## ADP/ATP translocase 4 (Slc25a31), Mus musculus

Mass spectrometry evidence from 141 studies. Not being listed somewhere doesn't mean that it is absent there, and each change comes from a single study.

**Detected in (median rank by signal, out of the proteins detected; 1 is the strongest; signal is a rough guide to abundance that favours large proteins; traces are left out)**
sperm [rank 13 of 4200 (3 studies, 8 to 56)]
spermatocytes [rank 82 of 7000 (1 study)]
round spermatids [rank 110 of 6100 (2 studies, 56 to 160)]
late 2-cell embryo [rank 100 of 5200 (2 studies, 93 to 110)]
late 1-cell embryo [rank 100 of 5200 (2 studies, 98 to 110)]
MII oocytes [rank 100 of 3800 (4 studies, 92 to 140)]
colon (Mus musculus with Citrobacter rodentium) [rank 130 of 4700 (1 study)]
spermatogonia [rank 170 of 5900 (2 studies, 120 to 220)]
testis [rank 160 of 5200 (9 studies, middle half 73 to 230)]
full-grown oocytes [rank 200 of 3200 (2 studies, 150 to 240)]
oocytes [rank 160 of 2000 (9 studies, middle half 95 to 260)]
blastocyst [rank 270 of 4200 (5 studies, 120 to 1700)]
1-cell embryo [rank 200 of 2000 (2 studies, 170 to 230)]
8-cell embryo [rank 200 of 1900 (4 studies, 87 to 330)]
germinal vesicle oocytes [rank 280 of 3800 (2 studies, 270 to 300)]
4-cell embryo [rank 190 of 1700 (4 studies, 110 to 330)]
2-cell embryo [rank 200 of 1800 (2 studies, 160 to 250)]
mini-oocytes [rank 410 of 6000 (1 study)]
metaphase II oocytes [rank 220 of 1600 (1 study)]
morula [rank 280 of 2400 (4 studies, 100 to 540)]
cardiomyocytes [rank 570 of 5500 (3 studies, 49 to 1100)]
nucleus accumbens [rank 530 of 3400 (2 studies, 360 to 700)]
heart left ventricle [rank 590 of 4200 (3 studies, 460 to 1800)]
dentate gyrus [rank 640 of 4700 (1 study)]
gastrocnemius muscle [rank 620 of 3800 (4 studies, 510 to 1900)]
right ventricle [rank 720 of 4900 (3 studies, 540 to 1600)]
heart [rank 840 of 4700 (15 studies, middle half 390 to 1300)]
oocytes and preimplantation embryos [rank 660 of 2600 (1 study)]
tendon [rank 650 of 2300 (1 study)]
aortic root [rank 770 of 2400 (1 study)]
left ventricle [rank 1200 of 4900 (4 studies, 520 to 1600)]
left atrium [rank 1300 of 5300 (2 studies, 1100 to 1400)]
quadriceps muscle [rank 1200 of 4700 (2 studies, 460 to 2000)]
right atrium [rank 1300 of 5500 (2 studies, 1000 to 1600)]
skeletal muscle [rank 1200 of 3800 (6 studies, 940 to 3100)]
intestinal smooth muscle [rank 640 of 960 (1 study)]
hypothalamus [rank 1800 of 6300 (5 studies, 1200 to 2800)]
heart infarct border zone [rank 1400 of 2900 (1 study)]
peripheral nerve [rank 1500 of 2900 (1 study)]
hippocampus [rank 2300 of 4900 (12 studies, middle half 1500 to 3500)]
frontal cortex [rank 2100 of 4200 (1 study)]
gonadal white adipocytes [rank 3000 of 7600 (1 study)]
cerebellum [rank 2900 of 7000 (2 studies, 1800 to 4000)]
muscle [rank 2100 of 3500 (1 study)]
embryonic stem cells [rank 2800 of 5700 (4 studies, 1700 to 3600)]
cortical GFP-negative cells [rank 2100 of 3200 (1 study)]
brain [rank 3200 of 6900 (7 studies, 2000 to 4900)]
gonadal adipose tissue [rank 3100 of 6400 (1 study)]
retina [rank 3500 of 7300 (1 study)]
brown adipose tissue [rank 3000 of 5300 (6 studies, 200 to 4900)]
cultured hippocampal neurons [rank 2700 of 4400 (1 study)]
cerebral cortex [rank 3500 of 6800 (4 studies, 2700 to 4200)]
striatum [rank 3800 of 7800 (3 studies, 88 to 5000)]
thalamus [rank 4200 of 8800 (1 study)]
adipose tissue [rank 3700 of 6500 (1 study)]
subcutaneous white adipose tissue [rank 3600 of 6100 (1 study)]
ovary [rank 4300 of 7900 (1 study)]
lung [rank 5600 of 9400 (2 studies, 5200 to 6100)]

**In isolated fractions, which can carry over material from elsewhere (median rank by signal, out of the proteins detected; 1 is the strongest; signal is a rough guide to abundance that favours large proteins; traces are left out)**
striatum, synaptosomes [rank 50 of 7800 (1 study)]
leptotene/zygotene spermatocytes, chromatin [rank 120 of 1700 (1 study)]
gastrocnemius muscle, soluble fraction [rank 240 of 4300 (1 study)]
brown adipose tissue, mitochondria [rank 270 of 4300 (1 study)]
pachytene/diplotene/diakinesis spermatocytes, chromatin [rank 190 of 2000 (1 study)]
testis, extracellular vesicles [rank 140 of 500 (1 study)]
testis, 80S ribosomes [rank 270 of 1400 (1 study)]
heart, mitochondria [rank 370 of 2000 (2 studies, 170 to 560)]
heart, membranes [rank 670 of 4900 (1 study)]
striatum, synaptic membranes [rank 750 of 3000 (1 study)]

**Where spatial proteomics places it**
mitochondrion [E14TG2a cells]

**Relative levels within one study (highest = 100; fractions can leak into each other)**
heart 100, skeletal muscle 16, brain 11, gonadal adipose tissue 3, down to stomach 2

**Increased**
4 weeks vs 1 week of age — brain of C57BL/6J mice — 3.1-fold (n=9)
48 h of epiblast-like cell induction vs untreated — mouse embryonic stem cells (E14TG2a) differentiated towards epiblast-like cells — 3.6-fold (n=4)
72 h of epiblast-like cell induction vs untreated — mouse embryonic stem cells (E14TG2a) differentiated towards epiblast-like cells — 3.5-fold (n=4)
4 weeks vs 1 week of age — kidney of C57BL/6J mice — 2.4-fold (n=10)
postnatal day 15 vs day 10 — oocytes isolated from mouse ovaries — 1.8-fold (n=6)
zygotene vs leptotene spermatocytes — sorted male germ cells from mouse testis — 2-fold (n=3)

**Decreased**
blastocyst vs full-grown oocyte — blastocysts from C57BL/6J female x PWK/PhJ male mice, cultured in vitro from 8-cell embryos vs full-grown oocytes of C57BL/6J female mice — 1.7-fold (n=2)
T-cadherin siRNA vs control siRNA — C2C12 mouse myotubes — 1.8-fold (n=4)
96 h vs 0 h — mouse embryonic stem cell-derived gastruloids — quantified only in 0 h (n=3)
120 h vs 0 h — mouse embryonic stem cell-derived gastruloids — quantified only in 0 h (n=3)
heterozygous Chchd10 mutant knock-in vs wild type — heart tissue of mice — 4-fold (n=4)
4F mini-oocytes (day 21) vs in vivo fully grown oocytes — oocyte-like cells (mini-oocytes) induced in culture from mouse embryonic stem cells vs fully grown oocytes collected from ovaries of mice — 3.5-fold (n=3)
8F mini-oocytes (day 21) vs in vivo fully grown oocytes — oocyte-like cells (mini-oocytes) induced in culture from mouse embryonic stem cells vs fully grown oocytes collected from ovaries of mice — 3.4-fold (n=3)
postnatal day 5 vs day 2 — oocytes isolated from mouse ovaries — 2.1-fold (n=6)
Pkp2 conditional knockout vs control — right ventricle of mice — 2.1-fold (n=5)
Tmem232 knockout vs wild type — sperm from the cauda epididymis of 8-week-old male mice — 2-fold (n=3)
human aromatase overexpression (AROM+) vs wild type — testis of 11-month-old male mice — 1.9-fold (n=3)

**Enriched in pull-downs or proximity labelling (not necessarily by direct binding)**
anti-RBM5 rabbit antibody pull-down vs no-antibody control, wild type — brain tissue of wild-type and R6/2 Huntington's disease model mice, co-immunoprecipitation — quantified only in WT RBM5 rabbit Ab (n=4)